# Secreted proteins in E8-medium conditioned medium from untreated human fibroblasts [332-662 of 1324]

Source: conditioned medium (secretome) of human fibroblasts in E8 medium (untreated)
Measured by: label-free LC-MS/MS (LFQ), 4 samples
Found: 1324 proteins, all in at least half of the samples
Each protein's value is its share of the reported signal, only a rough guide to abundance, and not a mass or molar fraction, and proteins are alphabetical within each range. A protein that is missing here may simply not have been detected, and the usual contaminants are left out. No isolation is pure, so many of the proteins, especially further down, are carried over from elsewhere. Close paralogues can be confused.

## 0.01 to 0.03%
ABCE1: usual location: cytoplasm and mitochondrion; ACOT7: usual location: cytoplasm and cytosol; ACTR2: usual location: cytoplasm and cytoskeleton; ADAM17: usual location: cell membrane; ADAM9: usual location: cell membrane and secreted; ADH5: usual location: cytoplasm; ADSS2: usual location: cytoplasm and mitochondrion; AHCY: usual location: cytoplasm and melanosome; AHSA1: usual location: cytoplasm and cytosol; AKAP12: usual location: cytoplasm and cell cortex; AKR1B1: usual location: cytoplasm; ANOS1: usual location: cell membrane and secreted; ANXA1: usual location: nucleus and cytoplasm; ARF1: usual location: Golgi and synapse; ARPC1B: usual location: cytoplasm and cytoskeleton; ARPC2: usual location: cytoplasm and cytoskeleton; ARPC4: usual location: cytoplasm and cytoskeleton; ATOX1; ATP6AP2: usual location: endoplasmic reticulum and lysosome; ATRN: usual location: cell membrane and secreted; B3GAT3: usual location: Golgi; BASP1: usual location: cell membrane and cell projection; BOLA2: usual location: cytoplasm and nucleus; CADM1: usual location: cell membrane and synapse.
CALM2; CAPZA1: usual location: cytoplasm and cytoskeleton; CAPZB; CARS1: usual location: cytoplasm; CBR1: usual location: cytoplasm; CCT5: usual location: cytoplasm and cytoskeleton; CCT6A: usual location: cytoplasm; CCT7: usual location: cytoplasm; CD276: usual location: membrane; CD55: usual location: cell membrane and secreted; CDC37: usual location: cytoplasm; CDV3: usual location: cytoplasm; CGB2/CGB1: usual location: secreted; CHORDC1; CNDP2: usual location: cytoplasm; CPB2: usual location: secreted; CPD: usual location: cell membrane; CSF1: usual location: cell membrane and secreted; CTSZ: usual location: lysosome; CXCL3/CXCL2: usual location: secreted; CYRIB: usual location: membrane and mitochondrion; DDT/DDTL: usual location: cytoplasm; DPYSL2: usual location: cytoplasm and cytosol; EFNB2: usual location: cell membrane and cell junction.
EGFR: usual location: cell membrane and endoplasmic reticulum; EIF1/EIF1B: usual location: cytoplasm; EIF4A2; EPB41L2: usual location: cytoplasm and cytoskeleton; ERAP1: usual location: endoplasmic reticulum; ERAP2: usual location: endoplasmic reticulum; ETF1: usual location: cytoplasm; EXTL2: usual location: endoplasmic reticulum and secreted; EZR: usual location: apical cell membrane and cell projection; FBN2: usual location: secreted and extracellular space; FKBP10: usual location: endoplasmic reticulum; FKBP4: usual location: cytoplasm and cytosol; FST: usual location: secreted and nucleus; FURIN: usual location: Golgi and cell membrane; G3BP1: usual location: cytoplasm and cytosol; GALNT7: usual location: Golgi; GART; GDF15: usual location: secreted; GLRX3: usual location: cytoplasm and cytosol; GNAI2: usual location: cytoplasm and cytoskeleton; GNB1; GOLIM4: usual location: Golgi and endosome membrane; GPC4: usual location: cell membrane and secreted; GRN: usual location: secreted and lysosome.
GSR: usual location: mitochondrion and cytoplasm; HARS1: usual location: cytoplasm; HBB; HDGF: usual location: nucleus and cytoplasm; HMGB1: usual location: nucleus and chromosome; HMGCS1: usual location: cytoplasm; HNRNPA1/HNRNPA1L2: usual location: nucleus and cytoplasm; HNRNPA2B1: usual location: nucleus and nucleoplasm; HNRNPK: usual location: cytoplasm and nucleus; HPRT1: usual location: cytoplasm; HSPD1: usual location: mitochondrion; HYOU1: usual location: endoplasmic reticulum; IDI1: usual location: peroxisome; IGHD: usual location: secreted and cell membrane; IGHG2: usual location: secreted and cell membrane; IGLL5; IL1RAP: usual location: cell membrane and secreted; IL6: usual location: secreted; ILF3: usual location: nucleus and nucleolus; IPO7: usual location: cytoplasm and nucleus; ITFG1: usual location: secreted and membrane; ITGAV: usual location: cell membrane and cell junction; ITGB5: usual location: cell membrane; ITGBL1: usual location: secreted.
JPT1: usual location: nucleus and cytoplasm; KARS1: usual location: cytoplasm and cytosol; LASP1: usual location: cytoplasm and cell cortex; LMAN1: usual location: endoplasmic reticulum and Golgi; LMNA: usual location: nucleus and nucleoplasm; LRIG3: usual location: cell membrane and cytoplasmic vesicle membrane; LTA4H: usual location: cytoplasm; MACF1; MAN1A1: usual location: Golgi; MAN1B1: usual location: endoplasmic reticulum; MAN2A1: usual location: Golgi; MAN2B1: usual location: lysosome; MANBA: usual location: lysosome; MAT2A; MAT2B; MFGE8: usual location: membrane and secreted; MGAT1: usual location: Golgi and cytoplasm; MGAT2: usual location: Golgi; MINPP1: usual location: endoplasmic reticulum and secreted; MYADM: usual location: membrane; MYL6; NASP: usual location: cytoplasm and nucleus; NECTIN2: usual location: cell membrane; NOMO1/NOMO3/NOMO2: usual location: endoplasmic reticulum.
NOTCH2: usual location: cell membrane and nucleus; NPC2: usual location: secreted and endoplasmic reticulum; NPM1: usual location: nucleus and nucleolus; NRCAM: usual location: cell membrane and cell projection; NUDC: usual location: cytoplasm and cytoskeleton; NUDT5: usual location: nucleus; OLA1: usual location: cytoplasm and nucleus; OSMR: usual location: membrane; PABPC1: usual location: cytoplasm and stress granule; PAEP: usual location: secreted; PAFAH1B1: usual location: cytoplasm and cytoskeleton; PAICS; PCBP1: usual location: nucleus and cytoplasm; PCBP2: usual location: nucleus and cytoplasm; PDIA6: usual location: endoplasmic reticulum and cell membrane; PEPD; PFAS: usual location: cytoplasm; PGM2: usual location: cytoplasm and cytosol; PLAT: usual location: secreted and extracellular space; PLOD2: usual location: rough endoplasmic reticulum membrane; PPP1CA: usual location: cytoplasm and nucleus; PPP2R1A: usual location: cytoplasm and nucleus; PPT1: usual location: lysosome and secreted; PRDX4: usual location: cytoplasm and endoplasmic reticulum.
PSMA1: usual location: cytoplasm and nucleus; PSMA4: usual location: cytoplasm and nucleus; PSMA7: usual location: cytoplasm and nucleus; PSMB2: usual location: cytoplasm and nucleus; PSMD2; PTBP1: usual location: nucleus; PTMA: usual location: nucleus; PTPRJ: usual location: cell membrane and cell projection; PTPRS: usual location: cell membrane and cell projection; PYGB; PYGL: usual location: cytoplasm and cytosol; QSOX2: usual location: membrane and secreted; RAB10: usual location: cytoplasmic vesicle membrane and Golgi; RAC1/RAC3: usual location: cell membrane and melanosome; RAP1B/RAP1BL: usual location: cell membrane and cytoplasm; RAP2B: usual location: recycling endosome membrane; RARS1: usual location: cytoplasm and cytosol; RNASET2: usual location: secreted and lysosome; RNPEP: usual location: secreted; ROBO1: usual location: cell membrane and cell projection; RPL5: usual location: cytoplasm and nucleus; RPLP1; RPS3A: usual location: cytoplasm and nucleus; RPS8: usual location: cytoplasm and membrane.
RUVBL1: usual location: nucleus and nucleoplasm; SEMA3C: usual location: secreted; SEMA4B: usual location: membrane; SERPINB2: usual location: cytoplasm and secreted; SERPINB8: usual location: cytoplasm; SERPINH1: usual location: endoplasmic reticulum; SET: usual location: cytoplasm and cytosol; SLC2A1: usual location: cell membrane and melanosome; SPTAN1: usual location: cytoplasm and cytoskeleton; SRM; ST13/ST13P4: usual location: cytoplasm; STRAP: usual location: cytoplasm and nucleus; SUSD5: usual location: membrane; SYNCRIP: usual location: cytoplasm and microsome; TALDO1: usual location: nucleus and cytoplasm; TBCA: usual location: cytoplasm and cytoskeleton; TCP1: usual location: cytoplasm and cytosol; TGM2: usual location: cytoplasm and cytosol; TIE1: usual location: cell membrane; TNFRSF21: usual location: cell membrane; TPM4: usual location: cytoplasm and cytoskeleton; TRIM28: usual location: nucleus; TUBB: usual location: cytoplasm and cytoskeleton; TWF2: usual location: cytoplasm and cytoskeleton.
TXNL1: usual location: cytoplasm and nucleus; UAP1: usual location: cytoplasm and cytosol; UBE2L3: usual location: nucleus and cytoplasm; UCHL3: usual location: cytoplasm; VASN: usual location: membrane and secreted; VCP: usual location: cytoplasm and cytosol; VEGFA: usual location: cytoplasm and nucleus; VGF: usual location: secreted and cytoplasmic vesicle; WARS1: usual location: cytoplasm; XPO1: usual location: cytoplasm and nucleus; XRCC6: usual location: nucleus and chromosome; XYLT2: usual location: Golgi and secreted; YWHAB: usual location: cytoplasm and melanosome.

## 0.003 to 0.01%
AARS1: usual location: cytoplasm and nucleus; ABHD14B: usual location: cytoplasm and nucleus; ACTL6A: usual location: nucleus; AIMP1: usual location: nucleus and cytoplasm; AK2: usual location: mitochondrion; AKR1A1: usual location: cytoplasm and cytosol; ALDOC; APEH: usual location: cytoplasm; APEX1: usual location: nucleus and nucleolus; APOA1: usual location: secreted; ARPC1A: usual location: cytoplasm and cytoskeleton; ARPC5: usual location: cytoplasm and cytoskeleton; ATP1B3: usual location: apical cell membrane and basolateral cell membrane; ATP6V1B2: usual location: apical cell membrane and melanosome; B3GNT2: usual location: Golgi; C1QBP: usual location: mitochondrion and nucleus; C1S: usual location: secreted and cell surface; CAPN2: usual location: cytoplasm and cell membrane; CAST; CBX3: usual location: nucleus; CELSR1: usual location: cell membrane; CORO1C: usual location: cell membrane and cell projection; COTL1: usual location: cytoplasm and cytoskeleton; CPA4: usual location: secreted; CTNNA1: usual location: cytoplasm and cytoskeleton.
CYFIP1: usual location: cytoplasm and perinuclear region; CZIB; DARS1: usual location: cytoplasm and cytosol; DCBLD1: usual location: membrane; DIP2B: usual location: cell projection and dendrite; DUT: usual location: nucleus and mitochondrion; EFNB1: usual location: cell membrane and membrane raft; EIF2A; EIF2S3/EIF2S3B: usual location: cytoplasm and cytosol; EPHB4: usual location: cell membrane; EPRS1: usual location: cytoplasm and cytosol; FKBP3: usual location: nucleus; G6PD: usual location: cytoplasm and cytosol; GALNT10: usual location: Golgi; GALNT4: usual location: Golgi; GARS1: usual location: cytoplasm and cell projection; GBE1; GDI1: usual location: cytoplasm and Golgi; GNPDA1: usual location: cytoplasm; GNPNAT1: usual location: Golgi and endosome membrane; GNPTG: usual location: secreted and Golgi; GOT2: usual location: mitochondrion and cell membrane; GSS; HINT1: usual location: cytoplasm and nucleus; HLA-C: usual location: cell membrane and endoplasmic reticulum.
HNRNPD: usual location: nucleus and cytoplasm; HNRNPL: usual location: nucleus and nucleoplasm; HNRNPU: usual location: nucleus and chromosome; HSP90AB2P: usual location: cytoplasm; HSPA9: usual location: mitochondrion and nucleus; HSPE1-MOB4; HSPG2: usual location: secreted and extracellular space; ILF2: usual location: nucleus and nucleolus; ITM2B: usual location: Golgi and cell membrane; JUP: usual location: cell junction and adherens junction; LRP1: usual location: cell membrane and membrane; LRP8; MAPK1: usual location: cytoplasm and cytoskeleton; MAPRE1: usual location: cytoplasm and cytoskeleton; MBTPS1: usual location: endoplasmic reticulum and Golgi; MGAT5: usual location: Golgi and secreted; MME: usual location: cell membrane; MYL12A/MYL12B; NAP1L1: usual location: nucleus and melanosome; NDST1: usual location: Golgi; OTUB1: usual location: cytoplasm; PAK2: usual location: cytoplasm and nucleus; PAM: usual location: cytoplasmic vesicle and secretory vesicle membrane; PDAP1; PDCD1LG2: usual location: secreted and endomembrane system.
PDGFA: usual location: secreted; PDIA4: usual location: endoplasmic reticulum and melanosome; PGF: usual location: secreted; PGLS: usual location: cytoplasm; PITPNB: usual location: Golgi and endoplasmic reticulum; PLIN3: usual location: lipid droplet and endosome membrane; PPP2CA: usual location: cytoplasm and nucleus; PREP: usual location: cytoplasm; PRMT1: usual location: nucleus and nucleoplasm; PSMA2: usual location: cytoplasm and nucleus; PSMA3: usual location: cytoplasm and nucleus; PSMB3: usual location: cytoplasm and nucleus; PSMB4: usual location: cytoplasm and nucleus; PSMD11: usual location: nucleus and cytoplasm; PSME1; PSME3: usual location: nucleus and cytoplasm; RAB5C/RAB5B: usual location: cell membrane and early endosome membrane; RALA: usual location: cell membrane and cleavage furrow; RBBP7: usual location: nucleus; RDX: usual location: cell membrane and cytoplasm; RHOC: usual location: cell membrane and cleavage furrow; ROBO4; RPL21: usual location: cytoplasm and cytosol; RPL30: usual location: cytoplasm; RPL7A: usual location: cytoplasm.
RPS28: usual location: cytoplasm and cytosol; RPS4X: usual location: cytoplasm and nucleus; RUVBL2: usual location: nucleus and nucleoplasm; S100A10; SARS1: usual location: cytoplasm and nucleus; SERPINA1: usual location: secreted and endoplasmic reticulum; SERPINB5: usual location: secreted and extracellular space; SERPINB6: usual location: cytoplasm; SIL1: usual location: endoplasmic reticulum; SLC39A10: usual location: cell membrane and apical cell membrane; SLC44A1: usual location: cell membrane and mitochondrion; SND1: usual location: cytoplasm and nucleus; SPTBN1: usual location: cytoplasm and cytoskeleton; STMN1: usual location: cytoplasm and cytoskeleton; TGFB2: usual location: secreted and extracellular space; TNFAIP6: usual location: secreted; TNPO1: usual location: cytoplasm and nucleus; TPP1: usual location: lysosome and melanosome; TRHDE: usual location: membrane; TSPAN14: usual location: cell membrane; TUBA1C: usual location: cytoplasm and cytoskeleton; UBE2K: usual location: cytoplasm; UBE2N/UBE2NL: usual location: nucleus and cytoplasm; WNT5A: usual location: secreted and extracellular space; XPOT: usual location: nucleus and cytoplasm.
ZYX: usual location: cytoplasm and cytoskeleton.